Title: Drosophila melanogaster Dmel\CG16753 LD46404p [Q9VZV8]

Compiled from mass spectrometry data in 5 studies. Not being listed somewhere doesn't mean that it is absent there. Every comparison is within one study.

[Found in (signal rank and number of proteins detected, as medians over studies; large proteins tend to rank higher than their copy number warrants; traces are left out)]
  S2R+ cells  #2800 of 4200 (1 study)
  larva  #3300 of 5000 (1 study)
  prepupa  #4100 of 6900 (1 study)

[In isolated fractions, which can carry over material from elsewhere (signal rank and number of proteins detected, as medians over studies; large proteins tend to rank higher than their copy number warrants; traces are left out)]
  Kc167 cells, nucleus  #340 of 3600 (1 study)
  embryo, nucleus  #820 of 3600 (1 study)
  L2-4 cells, final pellet  #800 of 3300 (1 study)